## Cer 16:1;O2/20:0

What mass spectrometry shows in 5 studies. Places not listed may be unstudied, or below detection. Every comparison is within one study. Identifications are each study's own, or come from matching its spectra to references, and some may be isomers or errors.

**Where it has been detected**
- blood plasma (Homo sapiens) — 2 studies
- blood plasma (Mus musculus) — 2 studies
- feces (Homo sapiens) — 1 study
- heart (Mus musculus) — 1 study